N-Succinyl-glutamate 5-semialdehyde

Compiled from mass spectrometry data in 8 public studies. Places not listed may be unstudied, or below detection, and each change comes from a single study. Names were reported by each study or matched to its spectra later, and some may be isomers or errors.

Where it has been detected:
- platelets (Homo sapiens)  2 studies
- blood plasma (Mus musculus)  2 studies
- blood plasma (Homo sapiens)  1 study
- cerebrospinal fluid (Homo sapiens)  1 study
- blood (Homo sapiens)  1 study
- red blood cells (Homo sapiens)  1 study
- red blood cells (Mus musculus)  1 study
- feces (Mus musculus)  1 study
- feces (microbial community with Mus musculus)  1 study

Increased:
- 42 days of cold storage vs 1 day, in leukodepleted packed red blood cells from healthy adult donors in ACD-A/AS-3 additive solution, cold-stored: 2.5-fold (n=6)

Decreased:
- 8 Gy irradiation vs not irradiated, iron-loaded, in blood plasma of mice: 2.2-fold (n=5)
- iron dextran infusion vs saline infusion, in feces of mice: 1.5-fold (n=27)
- 4 °C with agitation vs 22 °C with agitation, day 14 of storage, in donated human platelet concentrates in plasma: 1.8-fold (n=8)
- 4 °C without agitation vs 22 °C with agitation, day 14 of storage, in donated human platelet concentrates in plasma: 1.8-fold (n=8)
- 8 Gy irradiation vs not irradiated, after saline infusion, in red blood cells of mice: 1.6-fold (n=4)